# Drosophila melanogaster Rrp1 – Recombination repair protein 1

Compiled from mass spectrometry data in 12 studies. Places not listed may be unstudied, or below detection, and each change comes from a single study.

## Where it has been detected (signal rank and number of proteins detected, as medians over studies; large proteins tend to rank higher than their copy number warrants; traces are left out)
- S2R+ cells  no. 1600 of 4200 (1 study)
- head  no. 2800 of 5800 (2 studies, 2300 to 3300)
- prepupa  no. 3300 of 6900 (1 study)
- larva  no. 3200 of 5000 (1 study)

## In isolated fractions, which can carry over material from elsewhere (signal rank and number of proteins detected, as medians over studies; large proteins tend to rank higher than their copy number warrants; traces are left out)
- Kc167 cells, nucleus  no. 87 of 3600 (1 study)
- ovarian somatic cells, chromatin  no. 60 of 690 (1 study)
- L2-4 cells, chromatin  no. 210 of 3400 (1 study)
- embryo, nucleus  no. 240 of 3600 (1 study)
- L2-4 cells, final pellet  no. 910 of 3300 (1 study)
- L2-4 cells, soluble nuclear extract  no. 1000 of 3800 (1 study)
- S2 cells, lipid droplets  no. 1200 of 4100 (1 study)

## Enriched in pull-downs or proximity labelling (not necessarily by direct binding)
- meta-loop anchor L24_A28 DNA vs control DNA pull-down [DNA pull-downs of in vitro assembled chromatin from Drosophila melanogaster embryo extract incubated with adult head nuclear extract]: 2.6× (n=3)
- formaldehyde crosslinked vs non-crosslinked [oligo-dT polyA+ RNA pull-downs from Drosophila S2 cells]: 130× (n=3)
- double-stranded ISD vs single-stranded ISD DNA [nucleic acid affinity pull-downs from lysates of Drosophila melanogaster S2 cells]: 180× (n=3)
- double-stranded ISD vs single-stranded ISD DNA [nucleic acid affinity pull-downs from lysates of whole Drosophila melanogaster flies]: 400× (n=3)